# Kif16b (Kinesin-like protein KIF16B) in Mus musculus [B1AVY7]

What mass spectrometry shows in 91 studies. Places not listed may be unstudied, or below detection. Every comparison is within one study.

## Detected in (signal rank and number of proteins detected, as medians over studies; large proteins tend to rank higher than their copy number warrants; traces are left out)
naive CD4+ T cells — #710 of 4200 (2 studies, 300 to 1100)
NCU10K cells — #1400 of 3600 (1 study)
cortical GFP-negative cells — #1400 of 3200 (1 study)
activated CD4+ T cells — #1700 of 4600 (2 studies, 1600 to 1900)
E0771 cells — #2200 of 6000 (1 study)
bone marrow-derived macrophages — #2400 of 6400 (4 studies, 830 to 4300)
colon epithelial cells — #2600 of 7300 (2 studies, 2400 to 2900)
astrocytes — #2500 of 6200 (1 study)
mini-oocytes — #2600 of 6000 (1 study)
ML-1 cells — #2800 of 7000 (1 study)
bone marrow — #2700 of 6200 (1 study)
forearm bone — #2700 of 6400 (1 study)
heart left ventricle — #2500 of 5100 (2 studies, 2400 to 2600)
B cells — #3100 of 7500 (1 study)
gastric epithelial cells — #2400 of 4400 (1 study)
lung adenocarcinoma cells — #2700 of 5500 (1 study)
femur — #3100 of 6200 (1 study)
muscle stem cells — #3200 of 6900 (1 study)
pelvis — #3100 of 6100 (1 study)
podocytes — #3500 of 7400 (1 study)
pancreatic cancer cells — #3400 of 7100 (1 study)
full-grown oocytes — #2700 of 4200 (1 study)
B16-F10 cells — #3600 of 7400 (1 study)
spleen — #3800 of 7800 (4 studies, 2700 to 5500)
glomeruli — #4200 of 9700 (1 study)
diaphragm — #3400 of 6100 (1 study)
pluripotent stem cells — #3600 of 7000 (1 study)
cancer-associated fibroblasts — #3200 of 5500 (1 study)
immortalized bone marrow-derived macrophages — #2900 of 4400 (1 study)
small intestine — #3200 of 5200 (1 study)
left ventricle — #3300 of 5200 (2 studies, 3100 to 3600)
embryonic fibroblasts — #3900 of 7300 (6 studies, 2500 to 5300)
preosteoclasts — #3500 of 5600 (1 study)
colon — #4000 of 7500 (1 study)
liver — #4100 of 7600 (4 studies, 1500 to 5300)
adipose tissue — #3800 of 6500 (1 study)
heart — #3300 of 4900 (1 study)
calvaria — #3200 of 4600 (1 study)
colon epithelium (Mus musculus with Citrobacter rodentium) — #3800 of 6300 (1 study)
BV-2 cells — #4100 of 7100 (2 studies, 2900 to 5300)
IMG microglial cells — #4300 of 7700 (2 studies, 4300 to 4400)
C2C12 cells — #4200 of 7200 (1 study)
kidney — #3800 of 5900 (4 studies, 3400 to 4000)
hippocampus — #4100 of 6700 (1 study)
pancreatic islets — #4600 of 8500 (2 studies, 3600 to 5700)
kidney tubules — #3800 of 5600 (1 study)
brain — #4200 of 6800 (6 studies, 2800 to 6500)
CD8+ T cells — #4200 of 6700 (4 studies, 3500 to 4300)
B16 cells — #3900 of 5600 (1 study)
Th2 cells — #4400 of 7200 (1 study)
pancreas — #4500 of 7400 (2 studies, 4400 to 4600)
fibroblasts — #4700 of 7900 (1 study)
posterior presomitic mesoderm — #4700 of 7400 (1 study)
hepatoma cells — #5200 of 8600 (1 study)
subcutaneous adipose tissue — #5300 of 8700 (1 study)
spinal cord macrophages — #5200 of 8400 (1 study)
stomach — #4800 of 7100 (1 study)
thymus — #5100 of 7900 (2 studies, 4900 to 5400)
large intestine — #5000 of 7300 (1 study)
somites — #5100 of 7500 (1 study)
visceral adipose tissue — #5600 of 8700 (1 study)
lung — #5300 of 7700 (2 studies, 3900 to 6700)
anterior presomitic mesoderm — #5200 of 7500 (1 study)
brown adipose tissue — #5400 of 7900 (1 study)
MIN6 cells — #5700 of 8300 (1 study)

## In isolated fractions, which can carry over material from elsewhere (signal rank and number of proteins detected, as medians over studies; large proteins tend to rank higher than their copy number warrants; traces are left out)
bone marrow-derived macrophages, phagosomes — #440 of 2100 (1 study)
striatum, synaptosomes — #1200 of 7800 (1 study)

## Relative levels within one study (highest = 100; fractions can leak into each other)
kidney 100, liver 54, brain 49
spleen 100, bone marrow 96, small intestine 63, heart 56, down to brain 20

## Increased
primary B cells from mouse lymph nodes | activated vs naive | 5.6x (n=3)
B cells purified from lymph nodes of adult C57BL/6 mice | anti-IgM + anti-CD40 + IL-4 (40 h) vs naive | 2.2x (n=3)
B cells purified from lymph nodes of adult C57BL/6 mice | anti-IgM + IL-4 (40 h) vs naive | 2.1x (n=3)
cytoplasmic fraction of livers from 3-month-old C57BL/6 mice | hepatocyte-specific Atg7 knockout vs control | 3.3x
oocyte-like cells (mini-oocytes) induced in culture from mouse embryonic stem cells vs fully grown oocytes collected from ovaries of mice | 4F mini-oocytes (day 21) vs in vivo fully grown oocytes | 1.6x (n=3)
right ventricle of male C57BL/6J mice | old (20 months) vs young (3 months) | 1.5x (n=5)

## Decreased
brain of C57BL/6J mice | 4 weeks vs 1 week of age | 1.6x (n=9)
epididymal visceral white adipose tissue of mice | 4 weeks high-fat diet then 4 weeks chow vs 8 weeks regular chow | 13x (n=5)
immortalized bone-marrow-derived macrophages from mice | transfected Kdo2-lipid A (1 ng/mL, 24 h) vs untreated | 2.7x (n=3)
cultured primary mouse mast cells | IgE, IL-4 and IL-33 vs untreated | 1.9x (n=4)
spleen of C57BL/6J mice | 4 weeks vs 1 week of age | 2.6x (n=10)

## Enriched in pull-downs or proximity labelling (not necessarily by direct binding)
streptavidin pull-downs from sternocleidomastoid muscle of biotin-injected mice | neurofascin-155-TurboID proximity labelling vs no-TurboID control | quantified only in Nfasc-TurboID (n=2)

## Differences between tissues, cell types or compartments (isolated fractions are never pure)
Mus musculus | GFP-positive interneurons vs GFP-negative cells, both sham | 3.3x higher (n=6)
Mus musculus | kidney vs brain | 2x higher (n=2)
heart tissue of mice | left atrium vs left ventricle | 2.5x lower (n=3)

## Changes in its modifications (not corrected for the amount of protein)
S1145 phosphorylation (B1AVY7): mouse Ba/F3 pro-B cells expressing JAK2 V617F | Ybx1 shRNA knockdown vs non-targeting shRNA | 2.4x lower (n=4)
S566 phosphorylation (B1AVY7): mouse 3T3-L1 adipocytes differentiated in culture | chronic insulin vs untreated, both insulin-stimulated | 1.6x lower (n=4)
S566 phosphorylation (B1AVY7): mouse 3T3-L1 adipocytes differentiated in culture | dexamethasone vs untreated, both insulin-stimulated | 1.6x lower (n=4)
S575 phosphorylation (B1AVY7): mouse Ba/F3 cells expressing FLT3-ITD with the insertion in the juxtamembrane domain | quizartinib (24 h) vs untreated | 1.9x higher (n=4)